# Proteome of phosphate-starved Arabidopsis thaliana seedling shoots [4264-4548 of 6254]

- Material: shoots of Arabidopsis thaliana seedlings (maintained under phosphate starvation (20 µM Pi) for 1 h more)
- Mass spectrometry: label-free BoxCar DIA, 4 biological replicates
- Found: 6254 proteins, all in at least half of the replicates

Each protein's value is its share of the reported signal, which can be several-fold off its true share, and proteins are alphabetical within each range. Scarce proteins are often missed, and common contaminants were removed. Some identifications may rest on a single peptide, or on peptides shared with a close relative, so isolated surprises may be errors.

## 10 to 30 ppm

| gene name | protein name |
| --- | --- |
| ABCB2 | ABC transporter B family member 2 |
| AKR4C10 | Aldo-keto reductase family 4 member C10 |
| At1g02370 | Pentatricopeptide repeat-containing protein At1g02370, mitochondrial |
| AT1G04530.1 |  |
| At1g04850 | UBA domain-containing protein |
| At1g12800 | Uncharacterized protein At1g12800 |
| At1g16740 | 50S ribosomal protein L20 |
| At1g16870 | Small ribosomal subunit protein mS29 |
| AT1G17210.1 |  |
| At1g27150 | T7N9.21 |
| At1g43190 | Polypyrimidine tract-binding protein homolog 3 |
| At1g52740/At2g38810/H2AV | Probable histone H2A variant 3 |
| At1g55090 | Glutamine-dependent NAD(+) synthetase |
| At1g64760 | Glucan endo-1,3-beta-glucosidase 8 |
| At1g72640 | At1g72640 |
| At1g75130 | Putative cytochrome P450 |
| At2g01755 | DUF7734 domain-containing protein |
| At2g16930 | 50S ribosomal protein L27 |
| At2g19160 | Core-2/I-branching beta-1,6-N-acetylglucosaminyltransferase family protein |
| At2g20930 | AT2G20930 protein |
| At2g27000 | CYP705A8 |
| At2g30660 | Probable 3-hydroxyisobutyryl-CoA hydrolase 3 |
| At2g37020 | Translin family protein |
| At3g07690 | Glycerol-3-phosphate dehydrogenase [NAD(+)] At3g07690, cytosolic |
| At3g12390 | Nascent polypeptide-associated complex subunit alpha-like protein 1 |
| At3g18790 | (thale cress) hypothetical protein |
| At3g29185 | Uncharacterized protein At3g29185 |
| AT3G46430.1 |  |
| At3g52390 | At3g52390 |
| AT3G56630.1 |  |
| At3g61200 | Thioesterase domain-containing protein |
| At3g61480 | Quinoprotein amine dehydrogenase, beta chain-like RIC1-like guanyl-nucleotide exchange factor |
| At4g01040 | Chitinase domain-containing protein 1 |
| At4g15393 | Uncharacterized protein |
| At4g16180 | Uncharacterized protein |
| At4g16380 | Heavy metal transport/detoxification superfamily protein |
| At4g29590 | S-adenosyl-L-methionine-dependent methyltransferases superfamily protein |
| At4g31080 | Lunapark zinc ribbon domain-containing protein |
| At4g32050 | Neurochondrin family protein |
| At5g03430 | FAD synthase |
| At5g06110 | Cell division related protein-like |
| At5g11700 | Uncharacterized protein At5g11700 |
| At5g13720 | Uncharacterized protein At5g13720 |
| At5g20140 | (thale cress) hypothetical protein |
| At5g41940 | Rab-GAP TBC domain-containing protein |
| AT5G45480.1 |  |
| At5g47890 | NADH dehydrogenase [ubiquinone] 1 alpha subcomplex subunit 2 |
| At5g48370 | HotDog ACOT-type domain-containing protein |
| ATG18C/ATG18D | Autophagy-related protein 18c |
| BGAL3 | Beta-galactosidase 3 |
| BOLA4 | Protein BOLA4, chloroplastic/mitochondrial |
| CRK10 | Cysteine-rich receptor-like protein kinase 10 |
| CRWN3 | Protein CROWDED NUCLEI 3 |
| CSLE1 | Cellulose synthase-like protein E1 |
| CSN5B | COP9 signalosome complex subunit 5b |
| CYOP | Probable cytosolic oligopeptidase A |
| CYS1 | Cysteine proteinase inhibitor 1 |
| DTX21 | Protein DETOXIFICATION 21 |
| EHD1 | EH domain-containing protein 1 |
| ENODL17 | Early nodulin-like protein 17 |
| FAD2 | Delta(12)-fatty-acid desaturase |
| FLA10 | Fasciclin-like arabinogalactan protein 10 |
| FLA18 | Fasciclin-like arabinogalactan protein 18 |
| FTSH11 | ATP-dependent zinc metalloprotease FTSH 11, chloroplastic/mitochondrial |
| GGR | Heterodimeric geranylgeranyl pyrophosphate synthase small subunit, chloroplastic |
| GLDH | L-galactono-1,4-lactone dehydrogenase, mitochondrial |
| GSTF12 | Glutathione S-transferase F12 |
| GSTU24 | Glutathione S-transferase U24 |
| HISN7 | Bifunctional phosphatase IMPL2, chloroplastic |
| HPAT2 | Hydroxyproline O-arabinosyltransferase 2 |
| HRD3A | ERAD-associated E3 ubiquitin-protein ligase component HRD3A |
| ICS1 | Isochorismate synthase 1, chloroplastic |
| IMDH2 | 3-isopropylmalate dehydrogenase 2, chloroplastic |
| IPK2a | Inositol polyphosphate multikinase alpha |
| ISPE | 4-diphosphocytidyl-2-C-methyl-D-erythritol kinase, chloroplastic |
| JAL23 | Jacalin-related lectin 23 |
| KAT5 | 3-ketoacyl-CoA thiolase 5, peroxisomal |
| KTI12 | Protein KTI12 homolog |
| LUT2 | Lycopene epsilon cyclase, chloroplastic |
| MEFG1 | Elongation factor G-1, mitochondrial |
| NAA25 | N-terminal acetyltransferase B complex auxiliary subunit NAA25 |
| NCA1 | Protein NCA1 |
| NOP2A | 25S rRNA (cytosine-C(5))-methyltransferase NOP2A |
| PDIL5-4 | Protein disulfide-isomerase 5-4 |
| PER42 | Peroxidase 42 |
| PER8 | Peroxidase 8 |
| PFD3 | Prefoldin subunit 3 |
| PI4KA1 | Phosphatidylinositol 4-kinase alpha 1 |
| PLDBETA1 | Phospholipase D beta 1 |
| PNSB2 | Photosynthetic NDH subunit of subcomplex B 2, chloroplastic |
| PRA1B6 | PRA1 family protein B6 |
| PRFB1 | Peptide chain release factor PrfB1, chloroplastic |
| PUB52 | U-box domain-containing protein 52 |
| RABG3B | Ras-related protein RABG3b |
| RABG3E | Ras-related protein RABG3e |
| RGLG2 | E3 ubiquitin-protein ligase RGLG2 |
| RH10 | DEAD-box ATP-dependent RNA helicase 10 |
| RPL13D | Large ribosomal subunit protein eL13x |
| RPS17D | Small ribosomal subunit protein eS17w |
| SCPL22 | Serine carboxypeptidase-like 22 |
| SQS1 | Squalene synthase 1 |
| THO5B | THO complex subunit 5B |
| TOM2AH2 | Tetraspanin-18 |
| TPS08 | Terpenoid synthase 8 |
| TUBB1 | Tubulin beta-1 chain |
| U2AF35A/U2AF35B | Splicing factor U2af small subunit A |
| UCRY | Cytochrome b-c1 complex subunit 10, mitochondrial |
| UTR2 | UDP-galactose/UDP-glucose transporter 2 |
| XCP2 | Cysteine protease XCP2 |
| XYN3 | Endo-1,4-beta-xylanase 3 |
| YSL6 | Probable metal-nicotianamine transporter YSL6 |

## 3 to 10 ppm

| gene | name |
| --- | --- |
| ABCB21 | ABC transporter B family member 21 |
| ABCC2 | ABC transporter C family member 2 |
| ABCC9 | ABC transporter C family member 9 |
| ABCG7 | ABC transporter G family member 7 |
| ABCI20 | ABC transporter I family member 20 |
| ACA1 | Calcium-transporting ATPase 1 |
| ACBP6 | Acyl-CoA-binding domain-containing protein 6 |
| ADF10 | Actin-depolymerizing factor 10 |
| AHL21 | AT-hook motif nuclear-localized protein 21 |
| APC2 | Anaphase-promoting complex subunit 2 |
| ARP7 | Actin-related protein 7 |
| At1g04780 | (thale cress) hypothetical protein |
| At1g10310 | NADPH-dependent pterin aldehyde reductase |
| At1g11940 | Core-2/I-branching beta-1,6-N-acetylglucosaminyltransferase family protein |
| At1g15730 | At1g15730/F7H2_7 |
| At1g18440 | Peptidyl-tRNA hydrolase, chloroplastic |
| At1g31550 | GDSL esterase/lipase At1g31550 |
| At1g50450 | Saccharopine dehydrogenase NADP binding domain-containing protein |
| At1g54290/At4g27130 | Protein translation factor SUI1 homolog 2 |
| At1g56423 | Uncharacterized protein |
| At1g56630 | Fungal lipase-type domain-containing protein |
| At1g56700 | Peptidase C15, pyroglutamyl peptidase I-like protein |
| At1g60710 | Probable aldo-keto reductase 4 |
| At1g65560 | Zinc-binding dehydrogenase family protein |
| At1g65570 | Pectin lyase-like superfamily protein |
| At1g68410 | Probable protein phosphatase 2C 15 |
| At1g69460 | Transmembrane emp24 domain-containing protein p24delta10 |
| AT1G80210.1 |  |
| At2g21530 | At2g21530 |
| At2g22400 | Uncharacterized protein At2g22400 |
| At2g24420 | AT2G24420 protein |
| At2g33630 | 3-beta hydroxysteroid dehydrogenase/isomerase domain-containing protein |
| At2g39725 | (thale cress) hypothetical protein |
| At2g41490 | UDP-N-acetylglucosamine--dolichyl-phosphate N-acetylglucosaminephosphotransferase |
| At2g43580 | Endochitinase At2g43580 |
| At2g44210 | At2g44210/F4I1.2 |
| At2g47640 | Small nuclear ribonucleoprotein Sm D2 |
| AT2S1 | 2S seed storage protein 1 |
| At3g02510 | Regulator of chromosome condensation (RCC1) family protein |
| At3g03330 | AT3g03330/T21P5_25 |
| At3g05070 | At3g05070 |
| At3g11960 | Cleavage and polyadenylation specificity factor (CPSF) A subunit protein |
| AT3G12480.1 |  |
| At3g12640 | RNA binding (RRM/RBD/RNP motifs) family protein |
| At3g12760 | Defective in cullin neddylation protein |
| At3g16190 | Probable inactive nicotinamidase At3g16190 |
| At3g18580 | (thale cress) hypothetical protein |
| At3g25805 | Transmembrane protein |
| At3g26410 | Uncharacterized protein At3g26410 |
| At3g27230 | At3g27230 |
| At3g29075 | Glycine-rich protein |
| At3g57790 | Pectin lyase-like superfamily protein |
| At3g59080 | Eukaryotic aspartyl protease family protein |
| At4g16770 | AT4G16770 protein |
| At4g31240 | Probable nucleoredoxin 3 |
| At4g38890 | tRNA-dihydrouridine(47) synthase [NAD(P)(+)]-like |
| At4g39970 | Haloacid dehalogenase-like hydrolase domain-containing protein At4g39970 |
| At5g10050 | 3-oxoacyl-[acyl-carrier-protein] reductase |
| AT5G16660.1 |  |
| At5g20870 | glucan endo-1,3-beta-D-glucosidase |
| AT5G23200.1 |  |
| At5g24760 | Alcohol dehydrogenase-like 6 |
| At5g26880 | AGL26 |
| At5g35200 | Putative clathrin assembly protein At5g35200 |
| At5g39120/At5g39150/At5g39180 | Germin-like protein subfamily 1 member 15 |
| At5g41870 | At5g41870 |
| AT5G44000 | GST C-terminal domain-containing protein |
| AT5G45470.1 |  |
| At5g46580 | Pentatricopeptide repeat-containing protein At5g46580, chloroplastic |
| AT5G50550.1 |  |
| At5g51880 | Fe2OG dioxygenase domain-containing protein |
| AT5G52210.1 |  |
| At5g57230 | Thioredoxin superfamily protein |
| At5g59530 | 1-aminocyclopropane-1-carboxylate oxidase homolog 11 |
| At5g60460 | Protein transport protein Sec61 subunit beta |
| AT5G65760.1 |  |
| ATG18F | Autophagy-related protein 18f |
| BAHD1 | BAHD acyltransferase At5g47980 |
| BPG2 | GTP-binding protein BRASSINAZOLE INSENSITIVE PALE GREEN 2, chloroplastic |
| CIA1 | Protein CIA1 |
| COG3 | Conserved oligomeric Golgi complex subunit 3 |
| COQ3 | Ubiquinone biosynthesis O-methyltransferase, mitochondrial |
| COX6B-1 | Cytochrome c oxidase subunit 6b-1 |
| CRD | 12S seed storage protein CRD |
| CYP23 | Peptidyl-prolyl cis-trans isomerase CYP23 |
| CYP705A1 | Cytochrome P450 705A1 |
| CYS5 | Cysteine proteinase inhibitor 5 |
| D6PKL1/D6PK | Serine/threonine-protein kinase D6PKL1 |
| DABB1 | Stress-response A/B barrel domain-containing protein DABB1 |
| DEK3 | DEK domain-containing chromatin-associated protein 3 |
| DSK2B | Ubiquitin domain-containing protein DSK2b |
| ELP1 | Elongator complex protein 1 |
| ELP4 | Elongator complex protein 4 |
| ERD10 | Dehydrin ERD10 |
| EXA1 | Protein ESSENTIAL FOR POTEXVIRUS ACCUMULATION 1 |
| FKBP16-3 | Peptidyl-prolyl cis-trans isomerase FKBP16-3, chloroplastic |
| FLS5 | Probable flavonol synthase 5 |
| GNAT7 | GCN5-related N-acetyltransferase 7, chloroplastic |
| GPDHC1 | Glycerol-3-phosphate dehydrogenase [NAD(+)] GPDHC1, cytosolic |
| HAB2 | Protein phosphatase 2C 7 |
| HCAR | 7-hydroxymethyl chlorophyll a reductase, chloroplastic |
| HDA15 | Histone deacetylase 15 |
| ICMEL1 | Probable isoprenylcysteine alpha-carbonyl methylesterase ICMEL1 |
| IP5P15 | Type II inositol polyphosphate 5-phosphatase 15 |
| KO | Ent-kaurene oxidase, chloroplastic |
| LCMT1 | Leucine carboxyl methyltransferase 1 homolog |
| LECRK71 | L-type lectin-domain containing receptor kinase VII.1 |
| LIL3.2 | Light-harvesting complex-like protein 3 isotype 2, chloroplastic |
| LOX6 | Lipoxygenase 6, chloroplastic |
| LSH6 | Protein LIGHT-DEPENDENT SHORT HYPOCOTYLS 6 |
| MEB1 | Membrane protein of ER body 1 |
| MES1 | Methylesterase 1 |
| Mge2 | GrpE protein homolog 2, mitochondrial |
| MIND1 | Septum site-determining protein minD homolog, chloroplastic |
| MIRO2 | Mitochondrial Rho GTPase 2 |
| ML1 | Protein MEI2-like 1 |
| MPH1 | Protein MAINTENANCE OF PSII UNDER HIGH LIGHT 1 |
| MPK4 | Mitogen-activated protein kinase 4 |
| NDB1 | External alternative NAD(P)H-ubiquinone oxidoreductase B1, mitochondrial |
| ndhJ | NAD(P)H-quinone oxidoreductase subunit J, chloroplastic |
| ndhS | NAD(P)H-quinone oxidoreductase subunit S, chloroplastic |
| NUP85 | Nuclear pore complex protein NUP85 |
| NUP98A | Nuclear pore complex protein NUP98A |
| OM64 | Outer envelope protein 64, mitochondrial |
| OSCA2.4 | Hyperosmolality-gated Ca2+ permeable channel 2.4 |
| PAE8 | Pectin acetylesterase 8 |
| PAI2 | N-(5'-phosphoribosyl)anthranilate isomerase 2, chloroplastic |
| PAL2 | Phenylalanine ammonia-lyase 2 |
| PAS1 | Peptidyl-prolyl cis-trans isomerase PASTICCINO1 |
| PDAT1 | Phospholipid:diacylglycerol acyltransferase 1 |
| PDS5C | Sister chromatid cohesion protein PDS5 homolog C |
| PEPR1 | Leucine-rich repeat receptor-like protein kinase PEPR1 |
| PFK6 | ATP-dependent 6-phosphofructokinase 6 |
| PME35 | Probable pectinesterase/pectinesterase inhibitor 35 |
| PME46 | Probable pectinesterase/pectinesterase inhibitor 46 |
| PME51 | Probable pectinesterase/pectinesterase inhibitor 51 |
| PPD1 | PsbP domain-containing protein 1, chloroplastic |
| PPR336 | Small ribosomal subunit protein mS86 (rPPR1) |
| PRA1B3 | PRA1 family protein B3 |
| PRL1 | Protein pleiotropic regulatory locus 1 |
| PRMT10 | Protein arginine N-methyltransferase PRMT10 |
| PVA12 | Vesicle-associated protein 1-2 |
| RALF1 | Protein RALF-like 1 |
| RAP74 | Transcription initiation factor IIF subunit alpha |
| RBP45C | Polyadenylate-binding protein RBP45C |
| RD21C | Probable cysteine protease RD21C |
| RFC5 | Replication factor C subunit 5 |
| RGXT3 | UDP-D-xylose:L-fucose alpha-1,3-D-xylosyltransferase 3 |
| RHM3 | Trifunctional UDP-glucose 4,6-dehydratase/UDP-4-keto-6-deoxy-D-glucose 3,5-epimerase/UDP-4-keto-L-rhamnose-reductase RHM3 |
| RLP54 | Receptor-like protein 54 |
| ROPGAP6/ROPGAP7 | Rho GTPase-activating protein 6 |
| RPL10AC | Large ribosomal subunit protein uL1x |
| RPL10C | Large ribosomal subunit protein uL16x |
| RPL8C | Large ribosomal subunit protein uL2x |
| RPN13 | 26S proteasome regulatory subunit RPN13 |
| RPN1B | 26S proteasome non-ATPase regulatory subunit 2 homolog B |
| RST1 | Protein RST1 |
| SEC23A | Protein transport protein SEC23 A |
| SOBIR1 | Leucine-rich repeat receptor-like serine/threonine/tyrosine-protein kinase SOBIR1 |
| SRF7 | Protein STRUBBELIG-RECEPTOR FAMILY 7 |
| STR4A | Rhodanese-like domain-containing protein 4A, chloroplastic |
| TAF15B | Transcription initiation factor TFIID subunit 15b |
| TH2 | Bifunctional TH2 protein, mitochondrial |
| TIM44-2 | Mitochondrial import inner membrane translocase subunit TIM44-2 |
| TYW1 | S-adenosyl-L-methionine-dependent tRNA 4-demethylwyosine synthase |
| UGT73C3 | UDP-glycosyltransferase 73C3 |
| UGT76E9 | UDP-glycosyltransferase 76E9 |
| UPL6 | E3 ubiquitin-protein ligase UPL6 |
| UPL7 | E3 ubiquitin-protein ligase UPL7 |
| VAMP713 | Vesicle-associated membrane protein 713 |
| VHA-F | V-type proton ATPase subunit F |
| VTE1 | Tocopherol cyclase, chloroplastic |
| XRN3 | 5'-3' exoribonuclease 3 |
| ZW10 | Centromere/kinetochore protein zw10 homolog |